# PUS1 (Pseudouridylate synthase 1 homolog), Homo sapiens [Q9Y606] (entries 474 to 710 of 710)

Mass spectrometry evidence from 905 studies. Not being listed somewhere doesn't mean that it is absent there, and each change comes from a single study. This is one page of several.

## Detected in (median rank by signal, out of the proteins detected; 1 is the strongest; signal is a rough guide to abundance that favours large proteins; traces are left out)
* oral squamous cell carcinoma: rank 2900 of 4600 (1 study)
* endothelial cells: rank 2800 of 4300 (1 study)
* medulloblastoma tumor: rank 3900 of 8300 (1 study)
* SNU-387 cells: rank 3400 of 6300 (2 studies, 3000 to 3800)
* BJ-5ta cells: rank 3400 of 6400 (1 study)
* brain endothelial cells: rank 4000 of 8500 (1 study)
* cholangiocytes: rank 3700 of 7500 (1 study)
* aortic endothelial cells: rank 4000 of 8600 (1 study)
* 451Lu cells: rank 2700 of 4000 (1 study)
* kidney endothelial cells: rank 4000 of 8500 (1 study)
* lung endothelial cells: rank 4000 of 8500 (1 study)
* organotypic epidermis: rank 3500 of 6700 (1 study)
* NCI-H2030 cells: rank 3200 of 5600 (2 studies, 3200 to 3300)
* Huh7 xenograft tumor (Homo sapiens with Mus musculus): rank 2900 of 4400 (1 study)
* prefrontal cortex: rank 4000 of 8500 (1 study)
* liver endothelial cells: rank 4000 of 8400 (1 study)
* HCC1937 cells: rank 2800 of 4100 (1 study)
* blood neutrophils: rank 3000 of 4800 (2 studies, 3000 to 3100)
* iPSC-derived retinal pigment epithelium: rank 3800 of 7600 (1 study)
* iPSC-derived astrocytes: rank 3700 of 6900 (3 studies, 3100 to 4100)
* IMR-90 cells: rank 3800 of 7500 (1 study)
* tumor: rank 3500 of 6200 (1 study)
* hTERT RPE-1 cells: rank 4000 of 7800 (2 studies, 2800 to 5100)
* kidney tubules: rank 3200 of 5000 (1 study)
* HPAC cells: rank 3500 of 6100 (1 study)
* cardiac endothelial cells: rank 4100 of 8400 (1 study)
* coronary artery endothelial cells: rank 3100 of 4800 (2 studies, 2900 to 3300)
* dentate gyrus: rank 3200 of 4900 (1 study)
* GAMG cells: rank 3800 of 7000 (2 studies, 3600 to 3900)
* kidney: rank 3000 of 4500 (3 studies, 2100 to 3200)
* skull bone marrow: rank 3000 of 4300 (1 study)
* pleura: rank 3400 of 5500 (1 study)
* iPSC-derived astrocytes (Homo sapiens with JC polyomavirus): rank 4000 of 7600 (1 study)
* HFFF-TERT fibroblasts (Homo sapiens with human cytomegalovirus): rank 3500 of 5800 (1 study)
* articular chondrocytes: rank 3900 of 7200 (1 study)
* TIG-3 cells: rank 3800 of 6700 (1 study)
* iPSC-derived cardiomyocytes: rank 3700 of 6500 (3 studies, 1900 to 4000)
* ARPE-19 cells: rank 4200 of 8300 (1 study)
* blood outgrowth endothelial cells: rank 4300 of 8300 (1 study)
* SK-BR-3 cells: rank 3500 of 5600 (1 study)
* double-positive cells: rank 3600 of 5800 (1 study)
* prostate cancer organoids: rank 4000 of 7100 (1 study)
* cultured adipocytes: rank 3700 of 6000 (1 study)
* aortic smooth muscle cells: rank 3500 of 5300 (1 study)
* neurons: rank 3600 of 5800 (1 study)
* jejunal enterocytes: rank 3800 of 6200 (1 study)
* cerebral organoids: rank 3800 of 6100 (5 studies, 2400 to 4600)
* granulosa cells: rank 3500 of 5200 (2 studies, 3200 to 3800)
* neutrophils: rank 3400 of 5000 (1 study)
* MDA-MB-231-LM2 cells: rank 3600 of 5600 (1 study)
* mammary xenograft tumor (Homo sapiens with Mus musculus): rank 4400 of 8100 (1 study)
* pancreatic neuroendocrine neoplasm: rank 4100 of 7000 (1 study)
* midbrain organoids: rank 3900 of 6300 (1 study)
* myocardium: rank 3800 of 6000 (1 study)
* retinal pigment epithelium: rank 4200 of 7100 (1 study)
* bronchial epithelial cells (Homo sapiens with Severe acute respiratory syndrome coronavirus 2): rank 3700 of 5400 (1 study)
* bronchial epithelial cells: rank 3700 of 5500 (1 study)
* bronchial epithelial cells (Homo sapiens with Severe acute respiratory syndrome-related coronavirus): rank 3700 of 5400 (1 study)
* bone marrow mesenchymal stromal cells: rank 3900 of 5800 (1 study)
* astrocytes (Homo sapiens with Human immunodeficiency virus 1 with Severe acute respiratory syndrome coronavirus 2): rank 3800 of 5600 (1 study)
* luminal progenitor cells: rank 3900 of 5800 (1 study)
* brain: rank 4100 of 6300 (1 study)
* synovial fibroblasts: rank 4000 of 6000 (1 study)
* astrocytes (Homo sapiens with Severe acute respiratory syndrome coronavirus 2): rank 3900 of 5600 (1 study)
* jejunal mucosa: rank 4200 of 6400 (1 study)
* LX-2 cells: rank 4500 of 7300 (2 studies, 4300 to 4700)
* left ventricle: rank 4300 of 6700 (2 studies, 4200 to 4400)
* induced hepatocytes: rank 4000 of 5900 (1 study)
* head and neck squamous cell carcinoma tumor: rank 5100 of 9200 (1 study)
* LPS141 cells: rank 4400 of 6600 (1 study)
* iPSC-derived neural cells: rank 4900 of 8300 (1 study)
* liver sinusoidal endothelial cells: rank 4500 of 6800 (1 study)
* synovial membrane: rank 4700 of 7000 (1 study)

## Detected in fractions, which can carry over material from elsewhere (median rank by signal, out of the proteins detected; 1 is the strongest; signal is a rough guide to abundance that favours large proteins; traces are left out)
* MOLM-13 cells, mitochondria: rank 150 of 2100 (1 study)
* K562 cells, mitochondria: rank 570 of 3100 (1 study)
* K562 cells, mitochondria soluble fraction: rank 510 of 2200 (1 study)
* HEK293T cells, mitochondria: rank 630 of 2800 (3 studies, 600 to 850)
* HEK293 cells, mitochondria: rank 830 of 3400 (5 studies, 420 to 1600)
* U2OS cells, mitochondria-enriched membranes: rank 1000 of 3900 (1 study)
* glioblastoma cells, mitochondria-associated membranes: rank 1500 of 7500 (1 study)
* U2OS cells, mitochondrial membranes: rank 1000 of 3600 (1 study)
* naive pluripotent stem cells, chromatin: rank 1500 of 5600 (1 study)

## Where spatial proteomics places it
* mitochondrion: Flp-In 293 cells, MRC-5 cells, fibroblasts, HFFF2 cells, U2OS cells, liver, HEK293 cells, SGBS adipocytes

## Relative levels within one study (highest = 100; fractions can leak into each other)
* MCF7 cells 100, CAL-51 cells 90, HCC1143 cells 77, SUM149PT cells 72, down to BT-20 cells 37
* ACHN cells 100, Caki-2 cells 46, Caki-1 cells 45, ECRF24 cells 39, down to A-498 cells 32
* HL-60 cells 100, ML-2 cells 67, ME-1 cells 58, PLB-985 cells 55, down to THP-1 cells 21
* A375 cells 100, SK-MEL-1 cells 100, G-361 cells 68, RPMI-7951 cells 59, down to SK-MEL-3 cells 35
* SU.86.86 cells 100, KYSE-270 cells 70, TT cells 51, COR-L24 cells 35
* induced pluripotent stem cells 100, HUVEC 43, iPSC-derived endothelial cells 39
* SK-N-AS cells 100, Jurkat cells 61, HEK293T cells 60, CAL-33 cells 49
* HEK293T cells 100, U2OS cells 94, HCT116 cells 92, RPE1 cells 42
* HuH-1 cells 100, PLC/PRF/5 cells 55, HepG2 cells 51, HuH-6 cells 44, down to SNU-387 cells 11
* Jurkat cells 100, K562 cells 89, MCF7 cells 87, BLM cells 58, down to LPS141 cells 29
* PANC-1 cells 100, Panc 10.05 cells 92, SW1990 cells 76, MIA PaCa-2 cells 70, down to AsPC-1 cells 24
* HuH-1 cells 100, PLC/PRF/5 cells 54, HepG2 cells 51, Huh-6 cells 43, down to SNU-387 cells 11
* NCI-H23 cells culture medium 100, NCI-H1437 cells culture medium 60, NCI-H1975 cells culture medium 45
* A2780 cells 100, IGROV1 cells 86, OVSAHO cells 78, NIH:OVCAR-3 cells 54, down to KURAMOCHI cells 33
* fractions of neural stem cells: cytosol 100, whole 84, nucleus 44
* fractions of MDA-MB-231 cells: motile vesicles 100, large extracellular vesicles 73, blebbisomes 44, small extracellular vesicles 14

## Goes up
* adipogenic differentiation (14 days) vs undifferentiated — human bone marrow-derived mesenchymal stromal cells expanded in culture — 2.7× (n=5)
* triple-negative breast tumor vs matched adjacent non-tumor tissue — surgically resected breast tissue from patients with triple-negative breast cancer — 1.7× (n=9)
* colon tumour vs non-tumour mucosa — extracellular vesicles isolated from the interstitium of human colon tissue — 2.7× (n=10)
* primary colorectal cancer tumour vs normal colon tissue — formalin-fixed paraffin-embedded tissue from colorectal cancer patients — 1.5× (n=16)
* colorectal cancer tumor vs adjacent normal tissue — colon tissue from colorectal cancer patients — 1.6× (n=45)
* STM METTL3 inhibitor vs DMSO — cultured human cells — 1.4× (n=4)
* STIL vs FOXJ1-negative epithelium — laser-microdissected epithelial cells from human fallopian tube lesions and high-grade serous carcinoma — 1.6× (n=8)
* invasive carcinoma vs FOXJ1-negative epithelium — laser-microdissected epithelial cells from human fallopian tube lesions and high-grade serous carcinoma — 1.6× (n=6)
* heat shock vs control — crude chromatin fraction of human HEK293 cells — 3.6× (n=3)
* heat shock followed by recovery vs control — crude chromatin fraction of human HEK293 cells — 2.9× (n=3)
* hypoxia (1% O2, 1 week) vs normoxia (21% O2) — human HEK293 wild-type cells — 1.9× (n=3)
* MG132 vs DMSO in cysteine-free medium — human HEK293T cells — 1.5× (n=4)
* narciclasine (24 h) vs DMSO — human HMC3 microglial cells — 1.9× (n=3)
* Torin2 (24 h) vs DMSO — human HMC3 microglial cells — 2.1× (n=3)
* iPSC 201B7 vs parental dermal fibroblasts — human induced pluripotent stem cells 201B7 vs human dermal fibroblasts HDF1388 in culture — 2.3× (n=3)
* chronic BRAF-inhibitor resistant vs parental, both DMSO-treated — human K029A melanoma cells — 1.3× (n=3)
* hepatocellular carcinoma tumor vs adjacent non-tumor tissue — liver tissue from patients with hepatocellular carcinoma — 3.2× (n=124)
* hepatocellular carcinoma tumor vs adjacent non-tumorous liver — immune cell-depleted cell pellets (tumor, hepatocyte and stromal cells) from liver tissue of patients with hepatocellular carcinoma — 1.8× (n=29)
* lung tumor vs normal tumor-adjacent tissue — lung tissue of non-small cell lung cancer patients — 1.5× (n=25)
* acinar cell carcinoma vs normal — formalin-fixed paraffin-embedded pancreas tissue from people — 2.4× (n=9)
* 500 nM brequinar (7 days) vs DMSO — human PaTu-8902 pancreatic cancer cells — 1.4× (n=3)
* 5 uM brequinar (7 days) vs DMSO — human PaTu-8902 pancreatic cancer cells — 1.5× (n=3)
* signet ring carcinoma cells vs non-cancerous epithelial cells — laser-microdissected cells from formalin-fixed prostate tissue of a patient with signet ring cell carcinoma — 3× (n=3)
* 10 µM TBBPA vs DMSO (8 days) — in vitro differentiated human SGBS adipocytes — 1.5× (n=4)
* 10 µM TCBPA vs DMSO (8 days) — in vitro differentiated human SGBS adipocytes — 1.5× (n=4)
* SW620 vs SW480 cells — human SW620 colorectal adenocarcinoma cells vs human SW480 colorectal adenocarcinoma cells — 1.7× (n=3)
* temozolomide for 6 days vs untreated — human U251 glioblastoma cells under continuous temozolomide treatment — 1.6× (n=5)
* temozolomide for 10 days vs untreated — human U251 glioblastoma cells under continuous temozolomide treatment — 1.6× (n=5)
* H2O2 (60 min) vs untreated — chromatin fraction of human U2OS cells — 1.7× (n=4)
* TNF plus Smac mimetic plus IDN-6556 (7 h) vs untreated — culture supernatant of human U937 cells — 2.6× (n=4)
* etoposide-resistant WERI-ETOR vs parental WERI-RB1 — human WERI-RB1 retinoblastoma cells — 1.9× (n=5)

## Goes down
* EBV infection (4 days) vs uninfected — primary B cells isolated from human peripheral blood and cultured — 1.3× (n=3)
* EBV infection (7 days) vs uninfected — primary B cells isolated from human peripheral blood and cultured — 1.3× (n=3)
* EBV infection (14 days) vs uninfected — primary B cells isolated from human peripheral blood and cultured — 1.5× (n=3)
* EBV infection (28 days) vs uninfected — primary B cells isolated from human peripheral blood and cultured — 1.6× (n=3)
* c9+FTLD-TDP vs healthy control — brain tissue from human donors — 3.9× (n=10)
* day 25 vs day 0 of differentiation — human cerebral organoids derived from stem cells — 2× (n=4)
* day 43 vs day 0 of differentiation — human cerebral organoids derived from stem cells — 2.5× (n=4)
* day 70 vs day 0 of differentiation — human cerebral organoids derived from stem cells — 2.7× (n=4)
* day 120 vs day 0 of differentiation — human cerebral organoids derived from stem cells — 2.7× (n=4)
* cortical organoids (IDMA medium) vs undifferentiated iPSCs — 10-week cortical organoids differentiated from human induced pluripotent stem cells vs human induced pluripotent stem cells (UCLiOO017-A-1 line) — 12× (n=3)
* cortical organoids (BrainPhys medium) vs undifferentiated iPSCs — 10-week cortical organoids differentiated from human induced pluripotent stem cells vs human induced pluripotent stem cells (UCLiOO017-A-1 line) — 8.9× (n=3)
* embryoid bodies vs iPSCs — embryoid bodies differentiated from human hi12 iPSCs vs human hi12 induced pluripotent stem cells — 1.5× (n=3)
* embryoid body differentiation vs undifferentiated stem cells — embryoid bodies differentiated from human H9 embryonic stem cells vs human H9 embryonic stem cells — 1.4× (n=3)
* MRPS27 knockout vs wild type — human HEK293 cells — 1.6× (n=4)
* GTPBP8 knockout vs wild type — mitochondria isolated from human HEK293 cells — 3.3× (n=3)
* ATP5F1B knockout vs wild type — human HEK293 cells — 1.5× (n=3)
* chronic heat stress 39 °C for 4 days vs 37 °C, wild type — human HEK293T cells — 1.6× (n=3)
* chronic heat stress 39 °C for 4 days vs 37 °C, Hsp90α knockout — human HEK293T cells — 1.7× (n=3)
* chronic heat stress 39 °C for 4 days vs 37 °C, Hsp90β knockout — human HEK293T cells — 1.6× (n=3)
* ATRA (10 µM, 72 h) vs no ATRA, wild type — human HL-60 cells — 1.8× (n=2)
* elesclomol with CuCl2 vs vehicle (DMSO) — human HT-1080 fibrosarcoma cells — 1.3× (n=3)
* ionizing radiation-induced senescence vs proliferating cells — human hTERT RPE-1 retinal pigment epithelial cells — 1.6× (n=4)
* day 7 vs day 0 of differentiation — human imBMEP-A immortalized bone marrow erythroid progenitor cells — 2.3× (n=8)
* induced hepatocytes vs iPSCs, both control — induced hepatocytes differentiated from human iPSCs in culture vs human induced pluripotent stem cells — 2.2× (n=5)
* Ngn2-induced neurons (18 days) vs hiPSCs — human hiPSC-derived Ngn2-induced neurons vs human hiPSCs — 3.6× (n=2)
* day 1 vs day 0 of neuronal differentiation — H9 human embryonic stem cells differentiating into induced neurons by NGN2 induction — 1.5× (n=2)
* day 2 vs day 0 of neuronal differentiation — H9 human embryonic stem cells differentiating into induced neurons by NGN2 induction — 2.1× (n=2)
* day 4 vs day 0 of neuronal differentiation — H9 human embryonic stem cells differentiating into induced neurons by NGN2 induction — 2.4× (n=2)
* day 6 vs day 0 of neuronal differentiation — H9 human embryonic stem cells differentiating into induced neurons by NGN2 induction — 2.9× (n=2); this study has 3 more such comparisons
* 9 days of differentiation vs undifferentiated iPSCs — human iPSC-derived NGN2-induced glial-free excitatory neurons (igNeurons) differentiated from iPSCs — 2.5× (n=3)
* day 40 neurons vs undifferentiated iPSCs — human iPSC-derived NGN2-induced glial-free excitatory neurons (igNeurons) differentiated from iPSCs — 6.4× (n=3)
* day 7 of neuronal induction vs undifferentiated iPSCs — human iPSC-derived cells carrying doxycycline-inducible NGN2, cultured feeder-free — 1.9× (n=3)
* day 14 of neuronal induction vs undifferentiated iPSCs — human iPSC-derived cells carrying doxycycline-inducible NGN2, cultured feeder-free — 1.7× (n=3)
* iPSC-derived endothelial cells (day 21) vs undifferentiated iPSCs — human iPSC-derived endothelial cells vs human induced pluripotent stem cells — 2.5× (n=3)
* day 17 of differentiation vs day 0 — human induced pluripotent stem cells differentiated into keratinocytes in culture — 2.5× (n=5)
* day 3 of neuronal differentiation vs undifferentiated iPSCs — human KOLF2.1J iPSCs differentiated into neurons in culture — 2.8× (n=5)
* day 7 of neuronal differentiation vs undifferentiated iPSCs — human KOLF2.1J iPSCs differentiated into neurons in culture — 3.6× (n=5)
* day 10 of neuronal differentiation vs undifferentiated iPSCs — human KOLF2.1J iPSCs differentiated into neurons in culture — 3.5× (n=5)
* day 14 of neuronal differentiation vs undifferentiated iPSCs — human KOLF2.1J iPSCs differentiated into neurons in culture — 3.4× (n=5); this study has 2 more such comparisons
* day 3 vs day 0 of doxycycline-induced NGN3 differentiation — human NGN3-inducible iPSC-derived neurons (NGN3m line) differentiated in culture — 2.7× (n=3)
* day 5 vs day 0 of doxycycline-induced NGN3 differentiation — human NGN3-inducible iPSC-derived neurons (NGN3m line) differentiated in culture — 2.7× (n=3)
* day 4 of differentiation vs day 0 iPSCs — human Ff-I01 iPSCs differentiated into hepatocyte-like cells in 2D culture — 1.5× (n=2)
* day 7 of differentiation vs day 0 iPSCs — human Ff-I01 iPSCs differentiated into hepatocyte-like cells in 2D culture — 1.5× (n=3)
* day 9 of differentiation vs day 0 iPSCs — human Ff-I01 iPSCs differentiated into hepatocyte-like cells in 2D culture — 1.8× (n=3)
* day 11 of differentiation vs day 0 iPSCs — human Ff-I01 iPSCs differentiated into hepatocyte-like cells in 2D culture — 1.6× (n=3); this study has 2 more such comparisons
* heat shock (0 h recovery) vs mock shock — NP-40-soluble proteins of human K562 cells — 1.8× (n=3)
* heat shock (1 h recovery) vs mock shock — NP-40-soluble proteins of human K562 cells — 1.6× (n=3)
* heat shock (2 h recovery) vs mock shock — NP-40-soluble proteins of human K562 cells — 1.6× (n=3)
* heat shock (3 h recovery) vs mock shock — NP-40-soluble proteins of human K562 cells — 1.6× (n=3)
* HSP90beta knockout vs empty vector — human K562 cells — 2.5× (n=5)
* ATP6V1E1 knockdown vs non-targeting control — lysosomes isolated by Lyso-IP from human K562 CRISPRi cells (total lysosomal extract) — 1.4× (n=3)
* 10 nM R1881 vs ethanol vehicle — human LNCaP cells grown in charcoal-stripped serum medium — 1.7× (n=3)
* day 15 of differentiation vs day 0, wild type — human LUHMES cells differentiated towards neurons in culture — 3.8× (n=3)
* TGF-β1 (10 days) vs untreated — human MCF10A cells — 1.4× (n=2)
* long-term estrogen-deprived (LTED) vs parental, both serum-starved and unstimulated — human MCF7 breast cancer cells — 1.6× (n=3)
* long-term estrogen-deprived (LTED) cells in their own estrogen-free medium vs parental cells in normal medium — human MCF7 breast cancer cells — 1.7× (n=3)
* long-term estrogen deprivation vs parental regular medium — human MCF7 breast cancer cells — 1.8× (n=3)
* cisplatin-resistant vs cisplatin-sensitive — human MDA-MB-231 triple-negative breast cancer cells — 1.7× (n=3)
* PMA (96 h) vs untreated — human MO3.13 oligodendroglial cell line — 1.7× (n=3)
* day 21 neural stem cells vs day 0 iPSCs — 3D neural stem cell spheroids derived from human SBAD2 iPSCs by neural induction vs human SBAD2 induced pluripotent stem cells — quantified only in hiPSC D0 (n=5)
* PC3 prostate cancer cells vs benign RWPE-1 cells, both in MEM — human PC3 prostate cancer cells vs human RWPE-1 benign prostate epithelial cells — 1.8× (n=3)
* day 3 vs day 0 of neuronal induction, 2D culture — human ReNcell neural stem cells differentiated into neurons — 1.5× (n=2)
* day 8 vs day 0 of neuronal induction, 2D culture — human ReNcell neural stem cells differentiated into neurons — 2.1× (n=2)
* day 18 vs day 0 of neuronal induction, 2D culture — human ReNcell neural stem cells differentiated into neurons — 2.4× (n=2)
* day 8 vs day 0 of neuronal induction, 3D culture — human ReNcell neural stem cells differentiated into neurons — 1.5× (n=2)
* day 18 vs day 0 of neuronal induction, 3D culture — human ReNcell neural stem cells differentiated into neurons — 1.3× (n=2)
* palbociclib alone (enlarged) vs palbociclib plus Torin1 for 6 days — human RPE1 cells arrested in G1 with palbociclib — 1.4× (n=3)
* retinoic acid (7 days) vs vehicle — human SH-SY5Y neuroblastoma cells — quantified only in vehicle 7 d (n=3)
* differentiated vs undifferentiated, wild type — human SH-SY5Y neuroblastoma cells — 2× (n=3)
* FT671 vs DMSO, undifferentiated — human SH-SY5Y neuroblastoma cells — 2× (n=3)
* 8 days vs 0 min of differentiation — human pluripotent stem cells differentiating into cerebral organoids — 1.3× (n=4)
* 2% DMSO vs N2B27 medium without DMSO — human naive pluripotent stem cells differentiated in 2D culture toward trophectoderm — 1.5×
* prostratin vs untreated — human U1 promonocytic cells latently infected with HIV-1 — 1.3× (n=3)
* aging vs control — human WI-38 fibroblast cells — 1.5×

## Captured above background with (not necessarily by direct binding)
* AMANZI G RNA pull-down vs sense control RNA pull-down — RNA pull-downs from nuclear extract of human cultured cells — 2.5× (n=3)
* anti-FLAG (FLAG-TCF7L1) pull-down vs IgG control — chromatin immunoprecipitates from doxycycline-induced human H9-TCF7L1 embryonic stem cells — quantified only in FLAG-TCF7L1 (n=3)
* TOM20-miniTurbo BioID vs CPT1A-miniTurbo BioID control — streptavidin pull-downs of biotinylated proteins from human HCT116 cells expressing endogenous miniTurbo fusions — 7.5× (n=2)
* UV crosslinked vs non-crosslinked — poly(A) RNA-bound proteins from mitochondria isolated from 4-thiouridine-labelled human HEK293e cells — quantified only in crosslinked (n=3)
* GFP-METTL9 pull-down vs GFP alone — GFP-Trap pull-downs from human HEK-293 T-REx Flp-In cells — 8.8× (n=3)
* MTS-APEX2 labelling pull-down vs negative control — streptavidin pull-downs of biotin-labelled proteins from human HEK293 cells expressing mitochondrial matrix-targeted APEX2 — quantified only in MTS-APEX2 (n=3)
* AMP-Rlig1 pull-down vs bead control, unstressed cells — pull-downs with recombinant AMP-Rlig1 from lysates of human HEK293 Rlig1-knockout cells vs pull-downs with beads alone from lysates of human HEK293 Rlig1-knockout cells — 25× (n=3)
* AMP-Rlig1 pull-down vs bead control, menadione-treated cells — pull-downs with recombinant AMP-Rlig1 from lysates of human HEK293 Rlig1-knockout cells vs pull-downs with beads alone from lysates of human HEK293 Rlig1-knockout cells — 11× (n=3)
* K57A-Rlig1 pull-down vs bead control, menadione-treated cells — pull-downs with recombinant K57A-Rlig1 from lysates of human HEK293 Rlig1-knockout cells vs pull-downs with beads alone from lysates of human HEK293 Rlig1-knockout cells — 3.3× (n=3)
* G3BP1-APEX vs NES-APEX pull-down, both with DMSO and arsenate stress — streptavidin pull-downs of APEX-biotinylated proteins from tetracycline-induced human U2OS cells under sodium arsenate stress — 3.9× (n=3)
* G3BP1-APEX vs NES-APEX pull-down, both with QUMA-1 and arsenate stress — streptavidin pull-downs of APEX-biotinylated proteins from tetracycline-induced human U2OS cells under sodium arsenate stress — 2.5× (n=4)

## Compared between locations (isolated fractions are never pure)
* cancer-associated fibroblasts vs cancer cell lines — Homo sapiens — 2.1× lower (n=3)
* membrane/organelle fraction vs cytosol, resting cells — Homo sapiens CD4+ T cells — 2.5× higher (n=3)
* nucleus vs cytoplasm in mock-infected cells — Homo sapiens cultured cells — 2.9× lower (n=4)
* fibroblasts vs iPSCs — Homo sapiens — 1.6× lower (n=3)
* foreskin fibroblasts vs H9 embryonic stem cells — Homo sapiens — 1.7× lower (n=3)
* foreskin fibroblasts vs HS980 embryonic stem cells — Homo sapiens — 1.3× lower (n=3)
* HCT116 vs HCT15 cells, both with BSA vehicle — Homo sapiens — 2× lower (n=6)
* nuclear fraction vs cytoplasmic fraction — Homo sapiens HEK293F cells — 2.4× lower (n=4)
* microsomes vs cell lysate — human HEK293T cells expressing cleavable epitope-tagged REEP5 — 1.4× lower (n=3)
* microsomes vs cell lysate — human HEK293T cells expressing cleavable epitope-tagged SEC61b — 1.3× lower (n=3)
* HepG2 cells vs PH5CH hepatocytes — Homo sapiens — 2.8× higher (n=3)
* HUVECs vs iPSCs — Homo sapiens — 2.3× lower (n=3)
* KURAMOCHI vs OVSAHO cells — Homo sapiens — 2.2× lower (n=6)
* KURAMOCHI vs NIHOVCAR3 cells — Homo sapiens — 1.6× lower (n=6)
* low-density vs normal-density neutrophils, both from G-CSF-treated donors — Homo sapiens — 2.3× higher (n=6)
* MoVes vs small EVs — extracellular vesicles from human MDA-MB-231 breast cancer cells — 7.2× higher (n=3)
* nucleus vs whole cell input — human neural stem cells — 2× lower (n=4)
* nucleus vs cytosol — human neural stem cells — 2.3× lower (n=4)

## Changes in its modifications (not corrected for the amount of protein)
* S415 phosphorylation (Q9Y606): DYRK1A(WT)-SFB overexpression vs parental — human RPE-1 retinal pigment epithelial cells — 1.8× higher (n=4)
* S415 phosphorylation (Q9Y606): kinase-dead DYRK1A(K188R)-SFB vs wild-type DYRK1A-SFB overexpression — human RPE-1 retinal pigment epithelial cells — 1.6× lower (n=4)
* T426 phosphorylation (Q9Y606): kinase-dead DYRK1A(K188R)-SFB vs wild-type DYRK1A-SFB overexpression — human RPE-1 retinal pigment epithelial cells — 1.3× lower (n=4)